**Mus musculus Ptpra Receptor-type tyrosine-protein phosphatase alpha [P18052]**

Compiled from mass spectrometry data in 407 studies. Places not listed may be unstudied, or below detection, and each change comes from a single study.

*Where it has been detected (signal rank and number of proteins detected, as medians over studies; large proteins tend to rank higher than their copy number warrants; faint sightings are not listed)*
• lens fiber cells: rank 280 of 2300 (1 study)
• cerebral microvessels: rank 460 of 2300 (1 study)
• thalamus: rank 1000 of 8800 (1 study)
• γδT17 cells: rank 860 of 6100 (1 study)
• nucleus accumbens: rank 950 of 5400 (1 study)
• astrocytes: rank 1100 of 6800 (2 studies, 600 to 1600)
• liver endothelial cells: rank 980 of 4100 (1 study)
• J774A.1 cells: rank 1300 of 5900 (1 study)
• tendon: rank 950 of 3000 (2 studies, 400 to 1500)
• medial prefrontal cortex: rank 860 of 2400 (1 study)
• hippocampal neurons: rank 1500 of 7300 (2 studies, 1500 to 1600)
• cortex: rank 1300 of 5400 (2 studies, 1100 to 1600)
• forebrain: rank 1600 of 7600 (1 study)
• dentate gyrus: rank 1200 of 3800 (2 studies, 770 to 1600)
• macrophages: rank 1500 of 5500 (2 studies, 1200 to 1800)
• kidney glomerulus: rank 1900 of 8800 (1 study)
• spinal cord stem cell cultures: rank 1400 of 4900 (1 study)
• hypothalamus: rank 1600 of 6300 (5 studies, 1500 to 3000)
• nucleus pulposus: rank 1400 of 4300 (1 study)
• frontal cortex: rank 1500 of 5400 (2 studies, 1400 to 1600)
• IMG microglial cells: rank 1800 of 7700 (2 studies, 1800 to 1900)
• liver sinusoidal endothelial cells: rank 1700 of 6500 (1 study)
• hippocampus: rank 1400 of 4400 (38 studies, middle half 1200 to 1600)
• Hepa 1-6 cells: rank 1900 of 7800 (1 study)
• thoracic aorta: rank 2000 of 7900 (1 study)
• brain: rank 1700 of 5500 (38 studies, middle half 1400 to 1900)
• hippocampal slice culture: rank 960 of 1800 (1 study)
• glomerular endothelial cells: rank 1400 of 4000 (1 study)
• bone marrow-derived macrophages: rank 1600 of 5100 (11 studies, middle half 1400 to 2000)
• prefrontal cortex: rank 1700 of 5600 (4 studies, 1500 to 2200)
• glomeruli: rank 2400 of 9700 (1 study)
• cerebral cortex: rank 1700 of 5000 (13 studies, middle half 1400 to 1800)
• KP-1 cells: rank 1500 of 3600 (1 study)
• preosteoclasts: rank 1800 of 5600 (1 study)
• Hoxb8-derived macrophages: rank 1800 of 5100 (2 studies, 1600 to 2000)
• cerebellum: rank 1900 of 5700 (8 studies, middle half 1500 to 2300)
• striatum: rank 2000 of 6100 (6 studies, 1500 to 2700)
• spinal cord: rank 1700 of 4600 (2 studies, 1200 to 2300)
• hippocampal CA pyramidal cell layer: rank 1600 of 3800 (1 study)
• gonadal white adipocytes: rank 2200 of 7600 (1 study)
• muscle: rank 1500 of 3500 (1 study)
• corpus callosum: rank 1900 of 5100 (2 studies, 1600 to 2100)
• cultured microglia: rank 2200 of 7000 (1 study)
• mammary xenograft tumor (Homo sapiens with Mus musculus): rank 2400 of 8100 (1 study)
• podocytes: rank 2000 of 5500 (2 studies, 2000 to 2100)
• mesangial cells: rank 1600 of 3500 (1 study)
• pancreatic cancer cells: rank 2300 of 7100 (1 study)
• ventral tegmental area: rank 1600 of 3200 (1 study)
• cortical astrocytes: rank 2200 of 6500 (1 study)
• RAW264.7 cells: rank 2100 of 5500 (2 studies, 1700 to 2400)
• fibroblasts: rank 2500 of 7900 (1 study)
• retina: rank 2200 of 6100 (5 studies, 2000 to 3200)
• immortalized bone marrow-derived macrophages: rank 2200 of 6300 (1 study)
• lens: rank 1600 of 3100 (2 studies, 1200 to 1900)
• activated CD4+ T cells: rank 1900 of 4600 (2 studies, 1700 to 2100)
• hepatoma cells: rank 2700 of 8600 (1 study)
• lung: rank 2300 of 6300 (14 studies, middle half 2000 to 3200)
• bone marrow-derived macrophages (Mus musculus with Mycobacterium avium): rank 1400 of 2100 (1 study)
• skin fibroblasts: rank 2100 of 5400 (1 study)
• C2C12 cells: rank 2300 of 6100 (2 studies)
• aortic root: rank 1500 of 2400 (1 study)
• olfactory bulb: rank 1800 of 3600 (3 studies, 1800 to 2200)
• sciatic nerve: rank 2500 of 6400 (5 studies, 1700 to 3100)
• epididymal white adipose tissue: rank 2500 of 6700 (2 studies, 2200 to 2900)
• brainstem: rank 2200 of 5000 (2 studies, 2000 to 2400)
• neural retina: rank 2500 of 6200 (2 studies, 2400 to 2500)
• mast cells: rank 2500 of 6600 (1 study)
• subcutaneous white adipose tissue: rank 2500 of 6100 (3 studies, 1800 to 3900)
• circle of Willis: rank 2000 of 4000 (1 study)
• cortico-hippocampal neurons: rank 2000 of 3800 (1 study)
• dentate gyrus granule cell layer: rank 1900 of 3700 (1 study)
• KPK cells: rank 1900 of 3700 (1 study)
• colon epithelium (Mus musculus with Citrobacter rodentium): rank 2600 of 6300 (1 study)
• N9 microglia: rank 2600 of 6300 (1 study)
• neural stem cells: rank 2600 of 6500 (2 studies, 1500 to 3700)
• visceral adipose tissue: rank 2600 of 6300 (2 studies, 2400 to 2800)
• kidney tubules: rank 2600 of 6100 (2 studies, 2500 to 2600)
• kidney: rank 2500 of 5700 (19 studies, middle half 2300 to 2900)
• subcutaneous adipose tissue: rank 2600 of 6200 (2 studies, 2500 to 2700)
• embryonic fibroblasts: rank 2700 of 6800 (14 studies, middle half 2100 to 3100)
• peritoneal macrophages: rank 2800 of 6800 (1 study)
• mixed forebrain culture: rank 2000 of 3300 (1 study)
• cortical neurons: rank 2600 of 5500 (6 studies, 1600 to 3400)
• BV-2 cells: rank 2900 of 7100 (2 studies, 2700 to 3200)
• aorta: rank 2400 of 4400 (3 studies, 2000 to 2400)
• embryo head: rank 3100 of 7400 (1 study)
• induced regulatory T cells: rank 2200 of 3800 (1 study)
• full-grown oocytes: rank 2300 of 4200 (1 study)
• cardiac outflow tract: rank 2900 of 6200 (1 study)
• immortalized macrophages: rank 2600 of 4900 (1 study)
• stomach: rank 3200 of 7700 (3 studies, 2700 to 4200)
• bone marrow inflammatory monocytes: rank 3000 of 6700 (1 study)
• muscle stem cells: rank 2800 of 5900 (2 studies, 1700 to 3900)
• fetal liver HSPCs: rank 2300 of 3800 (1 study)
• brain endothelial cells: rank 2700 of 5500 (3 studies, 1300 to 3200)
• microglia: rank 2900 of 6300 (7 studies, 2000 to 5400)
• MEF cells: rank 2700 of 5100 (1 study)
• colon: rank 3300 of 7500 (5 studies, 2200 to 5600)
• CLU177 cells: rank 2400 of 4100 (1 study)
• glomerulus: rank 2700 of 5100 (4 studies, 1100 to 3400)
• tenocytes: rank 3000 of 6200 (1 study)
• spleen: rank 3300 of 7500 (9 studies, middle half 2800 to 3500)
• ML-1 cells: rank 3200 of 7000 (1 study)
• spinal cord neural stem cells: rank 2900 of 5400 (1 study)
• naive CD4+ T cells: rank 2700 of 4500 (1 study)
• AML cells: rank 3000 of 5600 (1 study)
• paw skin: rank 3300 of 6900 (2 studies, 3000 to 3700)
• GT1-7 cells: rank 2400 of 3700 (1 study)
• cardiomyocytes: rank 3000 of 5500 (1 study)
• calvarial osteoblasts: rank 2800 of 4800 (1 study)
• right atrium: rank 3000 of 5500 (2 studies, 2200 to 3800)
• cortical neurons (Mus musculus with West Nile virus): rank 2900 of 4800 (1 study)
• peritoneal mast cells: rank 2800 of 4700 (1 study)
• dorsal root ganglion: rank 3700 of 7900 (3 studies, 2100 to 4000)
• calvaria: rank 2800 of 4600 (1 study)
• ovary: rank 3500 of 6900 (2 studies, 3300 to 3600)
• lung fibroblasts: rank 3500 of 7100 (1 study)
• jejunum: rank 3700 of 7600 (2 studies, 3600 to 3800)
• blood basophils: rank 2600 of 3700 (1 study)
• submandibular gland: rank 2600 of 3900 (1 study)
• intestine: rank 3800 of 8000 (1 study)
• spinal cord macrophages: rank 3900 of 8400 (1 study)
• cortical cultures: rank 2800 of 4200 (1 study)
• forebrain excitatory neurons: rank 3000 of 4700 (1 study)
• heart: rank 3100 of 5200 (6 studies, 2300 to 3700)
• cultured hippocampal neurons: rank 2900 of 4400 (1 study)
• C2C12 myotubes: rank 3200 of 5400 (2 studies, 2500 to 4000)
• Hoxb8 progenitor cells: rank 3000 of 4800 (1 study)
• bEnd.3 cells: rank 3200 of 5300 (2 studies, 3000 to 3500)
• primary neurons: rank 4200 of 9200 (1 study)
• femur: rank 3500 of 6200 (1 study)
• colon epithelial cells: rank 3700 of 6800 (3 studies, 3000 to 4000)
• blood progenitor cells: rank 4100 of 8300 (1 study)
• bone marrow: rank 3900 of 7600 (2 studies, 3900 to 4000)
• pancreatic islets: rank 4200 of 8500 (2 studies, 3000 to 5300)
• splenic red pulp macrophages: rank 3600 of 6400 (1 study)
• iKras PDAC cells: rank 3200 of 5100 (1 study)
• intestinal epithelial cells: rank 3900 of 7300 (1 study)
• liver: rank 3500 of 6000 (29 studies, middle half 3100 to 4200)
• spermatogonia: rank 3900 of 7300 (1 study)
• Th2 cells: rank 3900 of 7100 (1 study)
• CD4+ T cells: rank 3900 of 7100 (5 studies, 3400 to 4300)
• testis: rank 4400 of 8900 (2 studies, 4300 to 4500)
• BMA3.1A7 cells: rank 3500 of 5500 (1 study)
• spermatocytes: rank 3900 of 7000 (1 study)
• pelvis: rank 3600 of 6100 (1 study)
• pericytes: rank 3300 of 5000 (1 study)
• forearm bone: rank 3700 of 6400 (1 study)
• brown adipose tissue: rank 3700 of 6000 (4 studies, 3200 to 3900)
• gonadal adipose tissue: rank 3900 of 6400 (1 study)
• CD8+ T cells: rank 4100 of 7300 (6 studies, 2800 to 4800)
• skeletal muscle: rank 4300 of 7500 (2 studies, 3700 to 4800)
• heart left ventricle: rank 3500 of 5100 (1 study)
• pancreas: rank 4300 of 7400 (2 studies, 3700 to 4900)
• mIMCD3 cells: rank 3700 of 5400 (1 study)
• blood myeloid cells: rank 3900 of 6000 (1 study)
• cytotoxic T cells: rank 4100 of 6700 (4 studies, 4100 to 4500)
• B cells: rank 4300 of 7000 (2 studies, 4200 to 4400)
• somites: rank 4500 of 7500 (1 study)
• large intestine: rank 4500 of 7300 (1 study)
• head: rank 4000 of 5800 (1 study)
• hematopoietic progenitor cells: rank 4400 of 6600 (1 study)
• hepatocytes: rank 4600 of 7100 (2 studies, 3900 to 5200)
• NIH-3T3 cells: rank 4500 of 6800 (2 studies, 4300 to 4700)
• T cells: rank 4300 of 6100 (1 study)
• B16-F10 cells: rank 4700 of 7400 (1 study)
• NSC-34 cells: rank 4400 of 6300 (1 study)
• adipose tissue: rank 4500 of 6500 (1 study)
• anterior presomitic mesoderm: rank 4800 of 7500 (1 study)
• thymus: rank 5200 of 7900 (2 studies, 4800 to 5500)
• posterior presomitic mesoderm: rank 5100 of 7400 (1 study)

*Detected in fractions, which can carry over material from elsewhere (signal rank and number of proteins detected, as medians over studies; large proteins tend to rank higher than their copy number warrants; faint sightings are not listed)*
• M1 myeloid leukemia cells, cell surface: rank 38 of 800 (1 study)
• embryonic stem cells, cell surface: rank 70 of 1000 (1 study)
• B16-F1 cells, extracellular vesicles: rank 170 of 1500 (1 study)
• pancreatic cancer cells, cell surface: rank 120 of 590 (1 study)
• T-cell blasts, T-cell immunological synaptosomes: rank 300 of 3300 (1 study)
• B16-F1R2 cells, extracellular vesicles: rank 200 of 1500 (1 study)
• dermal microvascular endothelial cells, extracellular vesicles: rank 360 of 3300 (1 study)
• bone marrow-derived macrophages, phagosomes: rank 290 of 2100 (1 study)
• B16-F10 cells, extracellular vesicles: rank 250 of 1500 (1 study)
• brain, membranes: rank 410 of 3900 (3 studies, 340 to 960)
• forebrain, integral membranes: rank 300 of 1900 (1 study)
• induced regulatory T cells, cell surface: rank 390 of 2400 (1 study)
• T-cell blasts, exosomes: rank 520 of 3100 (1 study)
• cerebral cortex, synaptoneurosomes: rank 880 of 8600 (1 study)
• hippocampus, FACS-sorted mossy fiber synaptosomes: rank 520 of 2400 (1 study)
• iKras PDAC cells, RNA-bound proteins (OOPS interface): rank 500 of 2200 (1 study)
• E0771 LM2 cells, plasma membrane: rank 630 of 3300 (1 study)
• MH-S cells, extracellular vesicles: rank 730 of 4300 (1 study)
• brain microvessels, microvascular fragments: rank 1100 of 9100 (1 study)
• brain, synaptic vesicles: rank 710 of 3100 (1 study)
• brain, extracellular vesicles: rank 790 of 2900 (2 studies, 620 to 970)
• RAW264.7 cells, phagosomes: rank 780 of 2800 (1 study)
• retina, membranes: rank 970 of 4200 (1 study)
• hippocampus, P2 membrane fraction: rank 810 of 2900 (1 study)
• brain and spinal cord, myelin: rank 1200 of 4400 (1 study)
• hippocampus, synaptosomes: rank 1300 of 5000 (3 studies, 1000 to 1500)
• brain, synaptoneurosomes: rank 1200 of 4300 (1 study)
• cerebral cortex, synaptosomes: rank 1600 of 6400 (2 studies, 1400 to 1800)
• bone marrow, membranes: rank 2000 of 8500 (1 study)
• striatum, synaptosomes: rank 2100 of 7800 (1 study)

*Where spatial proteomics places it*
• plasma membrane: cortical neurons, liver

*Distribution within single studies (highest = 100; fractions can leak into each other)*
• glomerular endothelial cells 100, mesangial cells 78, podocytes 42
• brain 100, kidney 58, liver 43
• cultured microglia 100, BV-2 cells 83, microglia 31
• brain 100, kidney 47, liver 33
• brain 100, spleen 50, lung 49, small intestine 44, down to heart 25
• dorsal spinal cord 100, sciatic nerve 66, dorsal root ganglion 46, paw skin 43
• fractions of neural stem cells: nucleus 100, whole 41, cytosol 24
• fractions of 4T1 cells: small extracellular vesicles 100, large extracellular vesicles 32, 2800 g pellet 25, motile vesicles 17, down to blebbisomes 15

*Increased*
• anti-CD40 (40 h) vs naive [B cells purified from lymph nodes of adult C57BL/6 mice]: 1.9-fold (n=3)
• anti-CD40 + IL-4 (40 h) vs naive [B cells purified from lymph nodes of adult C57BL/6 mice]: 1.7-fold (n=3)
• anti-IgM (40 h) vs naive [B cells purified from lymph nodes of adult C57BL/6 mice]: 1.7-fold (n=3)
• anti-IgM + anti-CD40 (40 h) vs naive [B cells purified from lymph nodes of adult C57BL/6 mice]: 1.7-fold (n=3)
• high-fat diet vs normal chow diet [interscapular brown adipose tissue of mice]: 1.3-fold (n=4)
• Igf2 GGCT motif deletion vs wild type [C2C12 mouse myoblast cell lysates]: 2.1-fold
• postnatal day 1 vs embryonic day 15.5, wild type [whole lenses of postnatal day 1 C57BL/6J mice vs whole lenses of embryonic day 15.5 C57BL/6J mice]: 1.5-fold (n=3)
• postnatal day 30 vs postnatal day 1, wild type [whole lenses of postnatal day 30 C57BL/6J mice vs whole lenses of postnatal day 1 C57BL/6J mice]: 1.8-fold (n=3)
• hepatocyte-specific Atg7 knockout vs control [cytoplasmic fraction of livers from 3-month-old C57BL/6 mice]: 1.7-fold
• hepatocyte Atg7 knockout with p62 S351A vs control [cytoplasmic fraction of livers from 3-month-old C57BL/6 mice]: 2.1-fold
• day 21 vs day 7 of osteogenic differentiation [matrix vesicles isolated from extracellular matrix of MC3T3-E1 mouse osteoblast cultures]: 2.1-fold (n=3)
• bafilomycin A1 vs mock [MutuDC dendritic cell line from mouse]: 3.2-fold (n=3)
• Mycobacterium abscessus infection vs uninfected [microvesicles isolated from culture medium of mouse RAW 264.7 macrophages]: 1.6-fold (n=3)
• glutamatergic neuron-specific Fbxo7 knockout vs wild type [synaptic membrane fraction from striatum of mice]: 1.6-fold (n=3)
• smooth muscle-specific LRP1 knockout vs wild type [superior mesenteric artery of 14-week-old mice]: quantified only in LRP1 knockout (n=4)

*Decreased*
• activated vs naive [primary B cells from mouse lymph nodes]: 1.7-fold (n=3)
• FOXO inhibitor vs none, both under mTOR inhibitor for 2 days [single pre-implantation mouse embryos]: 1.8-fold (n=5)
• CD3/CD28 activation for 48 h vs non-stimulated, empty vector [primary CD4+ T cells from mice transduced with an empty vector]: 1.8-fold (n=4)
• wild-type C. rodentium-attached cells (6 dpi) vs uninfected [EpCAM+ colonic epithelial cells sorted from distal colon of C57BL/6 mice]: 1.5-fold (n=3)
• CRM12 C. rodentium-attached cells (6 dpi) vs uninfected [EpCAM+ colonic epithelial cells sorted from distal colon of C57BL/6 mice]: 1.3-fold (n=3)
• day 3 vs day 0 of reprogramming, wild-type [mouse embryonic fibroblasts and early iPSC colonies during reprogramming with Yamanaka factors]: 1.7-fold (n=3)
• day 3 vs day 0 of reprogramming, CYLD-deficient [mouse embryonic fibroblasts and early iPSC colonies during reprogramming with Yamanaka factors]: 1.7-fold (n=3)
• Lonp1 siRNA knockdown vs non-targeting siRNA, both in Clpp knockout cells [immortalized mouse embryonic fibroblasts]: quantified only in CLPP KO (n=3)
• LPS (24 h) vs untreated, in wild type cells [immortalized adult-derived mouse microglial (IMG) cells]: 2.2-fold (n=3)
• LPS (24 h) vs untreated, in Kdm5b knockout cells [immortalized adult-derived mouse microglial (IMG) cells]: 1.6-fold (n=3)
• Pam3CSK4 priming then transfected Kdo2-lipid A vs untreated [immortalized bone-marrow-derived macrophages from mice]: 2.3-fold (n=3)
• LPS (24 h) vs untreated [immortalized mouse macrophages (wild type)]: 2.3-fold (n=3)
• wild-type Citrobacter rodentium infection vs uninfected [intestinal epithelial cells isolated from the colon of mice]: 1.4-fold (n=2)
• late 1-cell embryos vs MII oocytes [late 1-cell embryos of B6D2F1 mice vs metaphase II oocytes of B6D2F1 mice]: 3-fold (n=2)
• Neisseria OMVs (50 µg/mL, 24 h) vs PBS [mouse macrophages in culture]: 1.7-fold (n=3)
• early pachytene vs zygotene spermatocytes [sorted male germ cells from mouse testis]: 1.6-fold (n=3)
• high-fat diet in low responders vs control diet [visceral white adipose tissue of adult male C57BL/6 mice]: 1.5-fold (n=6)

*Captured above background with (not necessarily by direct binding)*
• astrocyte TurboID endfoot pull-down vs tdTomato control pull-down, both PBS-injected [streptavidin pull-downs of biotinylated proteins from isolated cortical blood vessels of adult mice with astrocyte-specific AAV expression]: quantified only in TurboID PBS (n=3)
• FZD4-BioID pull-down vs GFP-BioID pull-down [streptavidin pull-downs of V5-FZD4-BioID from mouse bEnd.3 brain endothelial cells vs streptavidin pull-downs of GFP-BioID from mouse bEnd.3 brain endothelial cells]: quantified only in FZD4 bait (n=2)
• lock-HRP conjugate vs unlinked lock and HRP mixture, on pMHC N4 probes [streptavidin pull-downs of biotin-tagged proteins from OT-1 CD8+ T cells on DNA tension probe surfaces presenting pMHC N4]: 2.1-fold (n=3)
• hydroxylamine-treated vs no-hydroxylamine control, LPS-stimulated cells [acyl-biotin exchange pull-downs from immortalized mouse bone marrow-derived macrophages]: 3-fold (n=3)
• TMEM192-3xHA anti-HA LysoIP vs untagged background, cells without human APOE [anti-HA lysosome immunoprecipitates from mouse Neuro-2a neuroblastoma cells]: 42-fold (n=3)
• TMEM192-3xHA anti-HA LysoIP vs untagged background, cells expressing human APOE3 [anti-HA lysosome immunoprecipitates from mouse Neuro-2a neuroblastoma cells]: 32-fold (n=3)
• TMEM192-3xHA anti-HA LysoIP vs untagged background, cells expressing human APOE4 [anti-HA lysosome immunoprecipitates from mouse Neuro-2a neuroblastoma cells]: 12-fold (n=3)
• BIN1 isoform 1-TurboID vs cytosolic TurboID proximity labeling [streptavidin pull-downs of TurboID-biotinylated proteins from mouse N2a neuroblastoma cells stably expressing TurboID, labelled with 50 µM biotin for 30 min]: 2.2-fold (n=3)
• Anxa1-Cre APEX2 pull-down vs Cre-negative control, Lrrk2 G2019S vehicle [streptavidin pull-downs of APEX2-biotinylated proteins from the striatum of adult mice with Anxa1-Cre-targeted dopamine axons]: quantified only in G2019S vehicle (n=3)
• Anxa1-Cre APEX2 pull-down vs Cre-negative control, Lrrk2 G2019S vehicle [streptavidin pull-downs of APEX2-biotinylated proteins from the substantia nigra pars compacta of adult mice with Anxa1-Cre-targeted dopamine neurons]: 35-fold (n=3)

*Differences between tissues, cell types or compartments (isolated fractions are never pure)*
• big EVs vs small EVs [Mus musculus 4T1 cells]: 2.9-fold lower (n=3)
• MoVes vs small EVs [extracellular vesicles from mouse 4T1 breast cancer cells]: 4.9-fold lower (n=3)
• MoVes vs large EVs [extracellular vesicles from mouse 4T1 breast cancer cells]: 2-fold lower (n=3)
• brain capillary fraction vs whole brain lysate [Mus musculus]: 1.6-fold lower (n=4)
• isolated brain endothelial cells vs full brain tissue [Mus musculus]: 2.1-fold lower (n=4)
• dorsal spinal cord vs dorsal root ganglia [Mus musculus]: 2.1-fold higher (n=6)
• kidney vs brain [Mus musculus]: 1.7-fold lower (n=2)
• kidney vs brain [Mus musculus]: 2.2-fold lower (n=2)
• liver vs brain [Mus musculus]: 2.3-fold lower (n=2)
• liver vs brain [Mus musculus]: 3-fold lower (n=2)
• lung vs liver, ZT10 [Mus musculus nuclear extract]: 3-fold higher (n=3)
• nucleus vs whole cell input [mouse neural stem cells]: 2.4-fold higher (n=4)
• nucleus vs cytosol [mouse neural stem cells]: 4.2-fold higher (n=4)
• sorted mast cells vs total peritoneal exudate cells [Mus musculus]: 2.6-fold higher (n=6)
• podocytes vs endothelial cells [Mus musculus]: 2.4-fold lower (n=5)
• TIS vs parental cell lysate [Mus musculus T-cell blasts]: 170-fold higher (n=3)
• exosomes vs parental cell lysate [Mus musculus T-cell blasts]: 120-fold higher (n=3)
• TIS vs parental cell lysate [Mus musculus T-cell blasts]: 280-fold higher (n=3)
• exosomes vs parental cell lysate [Mus musculus T-cell blasts]: 96-fold higher (n=3)
• tendon vs central muscle [soleus muscle of mice, dissected into parts]: 7-fold higher (n=4)
• tendon vs muscle-tendon junction [soleus muscle of mice, dissected into parts]: 3.4-fold higher (n=4)

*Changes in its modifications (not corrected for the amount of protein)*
• S176 phosphorylation (P18052): pilocarpine-induced status epilepticus vs mock treatment, both 4 h after, diazepam given to both [hippocampus of adult male C57BL/6N mice]: 2.4-fold higher (n=4)
• S176 and/or S180 phosphorylation (P18052): 32 °C vs 37 °C, both in 350 mOsm/l medium [quiescent primary lung fibroblasts from mice, grown to confluence in culture]: 2.4-fold lower (n=2)
• S178 phosphorylation (P18052): pilocarpine-induced status epilepticus vs mock treatment, both 4 h after, diazepam given to both [hippocampus of adult male C57BL/6N mice]: 2.9-fold higher (n=4)
• S180 phosphorylation (P18052): chronic insulin vs untreated, both insulin-stimulated [mouse 3T3-L1 adipocytes differentiated in culture]: 2.3-fold lower (n=4)
• S180 phosphorylation (P18052): quizartinib (24 h) vs untreated [mouse Ba/F3 cells expressing FLT3-ITD with the insertion in the juxtamembrane domain]: 2-fold higher (n=4)
• S180 phosphorylation (P18052): pilocarpine-induced status epilepticus vs mock treatment, both 4 h after, diazepam given to both [hippocampus of adult male C57BL/6N mice]: 1.3-fold lower (n=4)
• S180 phosphorylation (P18052): norepinephrine (30 min) vs untreated [isolated pancreatic islets of mice]: 1.6-fold lower (n=3)
• S202 phosphorylation (P18052): pilocarpine-induced status epilepticus vs mock treatment, both 4 h after, diazepam given to both [hippocampus of adult male C57BL/6N mice]: 1.4-fold lower (n=4)
• S204 phosphorylation (P18052): TrkC D240A;D242A knock-in vs wild type [cortex of 4-6 week-old mice]: 1.3-fold lower (n=4)
• T64 O-GalNAc glycosylation (P18052): Galnt3 knockout vs wild type [submandibular gland of six-month-old female mice]: 4-fold higher (n=2)
• T64 O-GalNAc glycosylation (P18052): Galnt3 knockout vs wild type [submandibular gland of six-month-old male mice]: 7.3-fold higher (n=2)
• Y825 phosphorylation (P18052): TCR stimulation (120 s) vs unstimulated [short-term expanded primary CD4+ T cells from mouse lymph nodes and spleen]: 1.6-fold lower (n=3)
• Y825 phosphorylation (P18052): BVD-523 vs no inhibitor, Erk1 R84S, day 3 [mouse NIH3T3 cell clones stably expressing human Erk1]: 4.8-fold lower (n=3)